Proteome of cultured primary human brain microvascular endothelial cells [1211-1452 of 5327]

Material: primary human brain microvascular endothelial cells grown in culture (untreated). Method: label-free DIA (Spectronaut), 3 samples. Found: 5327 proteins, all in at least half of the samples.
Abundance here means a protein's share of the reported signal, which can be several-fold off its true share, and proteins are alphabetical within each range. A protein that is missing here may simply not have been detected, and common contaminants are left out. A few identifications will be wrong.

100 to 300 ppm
gene	description
ACAA1	3-ketoacyl-CoA thiolase, peroxisomal
ACADM	Medium-chain specific acyl-CoA dehydrogenase, mitochondrial
ARHGEF2	Rho guanine nucleotide exchange factor 2
BLMH	Bleomycin hydrolase
CHMP4B	Charged multivesicular body protein 4b
CHORDC1	Cysteine and histidine-rich domain-containing protein 1
CORO7-PAM16	
CSTF3	Cleavage stimulation factor subunit 3
CTSZ	Cathepsin Z
CUL4B	Cullin-4B
CYB5B	Cytochrome b5 type B
DIS3	Exosome complex exonuclease RRP44
DYNC1LI1	Cytoplasmic dynein 1 light intermediate chain 1
EIF5	Eukaryotic translation initiation factor 5
EOGT	EGF domain-specific O-linked N-acetylglucosamine transferase
ETHE1	Persulfide dioxygenase ETHE1, mitochondrial
FAM98A	Protein FAM98A
FEN1	Flap endonuclease 1
GLB1	Beta-galactosidase
GNA11	Guanine nucleotide-binding protein subunit alpha-11
GNL1	Guanine nucleotide-binding protein-like 1
GOLM1	Golgi membrane protein 1
GSTK1	Glutathione S-transferase kappa 1
HEATR1	HEAT repeat-containing protein 1
IMPDH1	Inosine-5'-monophosphate dehydrogenase 1
ITPR2	Inositol 1,4,5-trisphosphate-gated calcium channel ITPR2
KPNA4	Importin subunit alpha-3
LGALS3	Galectin-3
LSM3	U6 snRNA-associated Sm-like protein LSm3
MCTS1	Malignant T-cell-amplified sequence 1
MIA2	Melanoma inhibitory activity protein 2
MYDGF	Myeloid-derived growth factor
NDUFA4	Cytochrome c oxidase subunit NDUFA4
NOP58	Nucleolar protein 58
NT5DC2	5'-nucleotidase domain-containing protein 2
NUP155	Nuclear pore complex protein Nup155
PAFAH1B3	Platelet-activating factor acetylhydrolase IB subunit alpha1
PDCD6	Programmed cell death protein 6
PFDN1	Prefoldin subunit 1
PGM1	Phosphoglucomutase-1
PGM3	Phosphoacetylglucosamine mutase
PGRMC1	Membrane-associated progesterone receptor component 1
PLPBP	Pyridoxal phosphate homeostasis protein
PNN	Pinin
PPP1R14B	Protein phosphatase 1 regulatory subunit 14B
PRPF6	Pre-mRNA-processing factor 6
PSMB7	Proteasome subunit beta type-7
RECQL	ATP-dependent DNA helicase Q1
SERPINB1	Leukocyte elastase inhibitor
SF3A3	Splicing factor 3A subunit 3
SLK	STE20-like serine/threonine-protein kinase
SNRPE	Small nuclear ribonucleoprotein E
SNTB2	Beta-2-syntrophin
SPTBN2	Spectrin beta chain, non-erythrocytic 2
STAU1	Double-stranded RNA-binding protein Staufen homolog 1
SYPL1	Synaptophysin-like protein 1
TM9SF3	Transmembrane 9 superfamily member 3
TOP2B	DNA topoisomerase 2-beta
UFD1	Ubiquitin recognition factor in ER-associated degradation protein 1
VTA1	Vacuolar protein sorting-associated protein VTA1 homolog

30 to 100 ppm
gene	protein name
ACBD3	Golgi resident protein GCP60
ACP1	Low molecular weight phosphotyrosine protein phosphatase
ADK	Adenosine kinase
ADSL	Adenylosuccinate lyase
AP2S1	AP-2 complex subunit sigma
AP3S1	AP-3 complex subunit sigma-1
APEH	Acylamino-acid-releasing enzyme
ARFGAP2	ADP-ribosylation factor GTPase-activating protein 2
ARHGAP18	Rho GTPase-activating protein 18
ARL8A	ADP-ribosylation factor-like protein 8A
ATP5F1D	ATP synthase F(1) complex subunit delta, mitochondrial
ATP5ME	ATP synthase F(0) complex subunit e, mitochondrial
ATP5PF	ATP synthase peripheral stalk subunit F6, mitochondrial
BCAR1	Breast cancer anti-estrogen resistance protein 1
BTF3	Transcription factor BTF3
CAPG	Macrophage-capping protein
CBX3	Chromobox protein homolog 3
CCDC124	Coiled-coil domain-containing protein 124
CCDC22	Coiled-coil domain-containing protein 22
CDC42BPB	Serine/threonine-protein kinase MRCK beta
CDC5L	Cell division cycle 5-like protein
CHP1	Calcineurin B homologous protein 1
CLTB	Clathrin light chain B
CNOT1	CCR4-NOT transcription complex subunit 1
CNP	2',3'-cyclic-nucleotide 3'-phosphodiesterase
COPS6	COP9 signalosome complex subunit 6
CPD	Carboxypeptidase D
CRKL	Crk-like protein
CSK	Tyrosine-protein kinase CSK
CSNK2A1	Casein kinase II subunit alpha
CSTF2	Cleavage stimulation factor subunit 2
CUL2	Cullin-2
DAZAP1	DAZ-associated protein 1
DCTN3	Dynactin subunit 3
DDAH1	N(G),N(G)-dimethylarginine dimethylaminohydrolase 1
DDX23	Probable ATP-dependent RNA helicase DDX23
DEK	Protein DEK
DENR	Density-regulated protein
DHCR24	Delta(24)-sterol reductase
DHX30	ATP-dependent RNA helicase DHX30
DNAJA2	DnaJ homolog subfamily A member 2
DNAJC7	DnaJ homolog subfamily C member 7
DRG1	Developmentally-regulated GTP-binding protein 1
DYNC1LI2	Cytoplasmic dynein 1 light intermediate chain 2
EDC4	Enhancer of mRNA-decapping protein 4
EIF3H	Eukaryotic translation initiation factor 3 subunit H
EIF3K	Eukaryotic translation initiation factor 3 subunit K
EPHX1	Epoxide hydrolase 1
ERAP2	Endoplasmic reticulum aminopeptidase 2
ERLIN2	Erlin-2
EXOC4	Exocyst complex component 4
FKBP5	Peptidyl-prolyl cis-trans isomerase FKBP5
FMNL3	Formin-like protein 3
FTL	Ferritin light chain
G3BP2	Ras GTPase-activating protein-binding protein 2
GALNT2	Polypeptide N-acetylgalactosaminyltransferase 2
GDI1	Rab GDP dissociation inhibitor alpha
GLRX	Glutaredoxin-1
GPX8	Probable glutathione peroxidase 8
GRB2	Growth factor receptor-bound protein 2
GRPEL1	GrpE protein homolog 1, mitochondrial
GYG1	Glycogenin-1
H6PD	GDH/6PGL endoplasmic bifunctional protein
HDAC1	Histone deacetylase 1
HM13	Signal peptide peptidase
HMGCS1	Hydroxymethylglutaryl-CoA synthase, cytoplasmic
HMOX2	Heme oxygenase 2
HOMER3	Homer protein homolog 3
HPRT1	Hypoxanthine-guanine phosphoribosyltransferase
INF2	Inverted formin-2
JAK1	Tyrosine-protein kinase JAK1
KPNA3	Importin subunit alpha-4
KPNA6	Importin subunit alpha-7
KRAS	GTPase KRas
LRRC8C	Volume-regulated anion channel subunit LRRC8C
LSM2	U6 snRNA-associated Sm-like protein LSm2
MAGOHB	Protein mago nashi homolog 2
MAP1S	Microtubule-associated protein 1S
MARCKSL1	MARCKS-related protein
MRTO4	mRNA turnover protein 4 homolog
MTA2	Metastasis-associated protein MTA2
MTAP	S-methyl-5'-thioadenosine phosphorylase
MTHFD1L	Monofunctional C1-tetrahydrofolate synthase, mitochondrial
MTR	Methionine synthase
MYG1	MYG1 exonuclease
MYO1D	Unconventional myosin-Id
NAE1	NEDD8-activating enzyme E1 regulatory subunit
NAPRT	Nicotinate phosphoribosyltransferase
NAT10	RNA cytidine acetyltransferase
NDUFA10	NADH dehydrogenase [ubiquinone] 1 alpha subcomplex subunit 10, mitochondrial
NDUFB10	NADH dehydrogenase [ubiquinone] 1 beta subcomplex subunit 10
NDUFB4	NADH dehydrogenase [ubiquinone] 1 beta subcomplex subunit 4
NEDD8	Ubiquitin-like protein NEDD8
NIT2	Omega-amidase NIT2
NMT1	Glycylpeptide N-tetradecanoyltransferase 1
NUCB2	Nucleobindin-2
NUDCD1	NudC domain-containing protein 1
NUP107	Nuclear pore complex protein Nup107
NUP205	Nuclear pore complex protein Nup205
OCIAD2	OCIA domain-containing protein 2
P4HA1	Prolyl 4-hydroxylase subunit alpha-1
PAPSS1	Bifunctional 3'-phosphoadenosine 5'-phosphosulfate synthase 1
PBXIP1	Pre-B-cell leukemia transcription factor-interacting protein 1
PCNP	PEST proteolytic signal-containing nuclear protein
PCYT1A	Choline-phosphate cytidylyltransferase A
PDAP1	28 kDa heat- and acid-stable phosphoprotein
PDCD11	Protein RRP5 homolog
PDCD4	Programmed cell death protein 4
PDHB	Pyruvate dehydrogenase E1 component subunit beta, mitochondrial
PFDN6	Prefoldin subunit 6
PGM2L1	Glucose 1,6-bisphosphate synthase
PGP	Glycerol-3-phosphate phosphatase
PIR	Pirin
PLAA	Phospholipase A-2-activating protein
PLCB3	1-phosphatidylinositol 4,5-bisphosphate phosphodiesterase beta-3
PLCG1	1-phosphatidylinositol 4,5-bisphosphate phosphodiesterase gamma-1
PMPCB	Mitochondrial-processing peptidase subunit beta
PNPT1	Polyribonucleotide nucleotidyltransferase 1, mitochondrial
POLR2B	DNA-directed RNA polymerase II subunit RPB2
PPFIBP1	Liprin-beta-1
PPP1R12A	Protein phosphatase 1 regulatory subunit 12A
PPP1R18	Phostensin
PPP5C	Serine/threonine-protein phosphatase 5
PRPH	Peripherin
PSMD9	26S proteasome non-ATPase regulatory subunit 9
PSME2	Proteasome activator complex subunit 2
PSPC1	Paraspeckle component 1
PTGFRN	Prostaglandin F2 receptor negative regulator
PTK2	Focal adhesion kinase 1
PTPN11	Tyrosine-protein phosphatase non-receptor type 11
PTPN23	Tyrosine-protein phosphatase non-receptor type 23
PYCR1	Pyrroline-5-carboxylate reductase 1, mitochondrial
RAP1GDS1	Rap1 GTPase-GDP dissociation stimulator 1
RBM12	RNA-binding protein 12
RDH11	Retinol dehydrogenase 11
RIC8A	Chaperone Ric-8A
RNF213	E3 ubiquitin-protein ligase RNF213
ROCK2	Rho-associated protein kinase 2
RPL22L1	Ribosomal protein eL22-like
RPS10P5	Putative ribosomal protein eS10-like
RSL1D1	Ribosomal L1 domain-containing protein 1
SART3	Spliceosome associated factor 3, U4/U6 recycling protein
SCAMP3	Secretory carrier-associated membrane protein 3
SDHB	Succinate dehydrogenase [ubiquinone] iron-sulfur subunit, mitochondrial
SEC16A	Protein transport protein Sec16A
SEC23IP	SEC23-interacting protein
SEC24D	Protein transport protein Sec24D
SEC63	Translocation protein SEC63 homolog
SGTA	Small glutamine-rich tetratricopeptide repeat-containing protein alpha
SHANK3	SH3 and multiple ankyrin repeat domains protein 3
SKIV2L	
SLIRP	SRA stem-loop-interacting RNA-binding protein, mitochondrial
SMC1A	Structural maintenance of chromosomes protein 1A
SMC3	Structural maintenance of chromosomes protein 3
SNX12	Sorting nexin-12
SNX6	Sorting nexin-6
SPAG9	C-Jun-amino-terminal kinase-interacting protein 4
SPART	Spartin
SPATS2L	SPATS2-like protein
SPCS3	Signal peptidase complex subunit 3
SPTLC2	Serine palmitoyltransferase 2
SRP54	Signal recognition particle subunit SRP54
SRP72	Signal recognition particle subunit SRP72
SRPRA	Signal recognition particle receptor subunit alpha
STT3B	Dolichyl-diphosphooligosaccharide--protein glycosyltransferase subunit STT3B
SUCLA2	Succinate--CoA ligase [ADP-forming] subunit beta, mitochondrial
SUCLG1	Succinate--CoA ligase [ADP/GDP-forming] subunit alpha, mitochondrial
TAX1BP3	Tax1-binding protein 3
TCIRG1	V-type proton ATPase 116 kDa subunit a 3
TIA1	Cytotoxic granule associated RNA binding protein TIA1
TIMM9	Mitochondrial import inner membrane translocase subunit Tim9
TM9SF4	Transmembrane 9 superfamily member 4
TMED7	Transmembrane emp24 domain-containing protein 7
TMX3	Protein disulfide-isomerase TMX3
TOMM34	Mitochondrial import receptor subunit TOM34
UAP1	UDP-N-acetylhexosamine pyrophosphorylase
UBQLN1	Ubiquilin-1
UPF2	Regulator of nonsense transcripts 2
USP15	Ubiquitin carboxyl-terminal hydrolase 15
VPS13C	Intermembrane lipid transfer protein VPS13C
VPS18	Vacuolar protein sorting-associated protein 18 homolog
WASF2	Actin-binding protein WASF2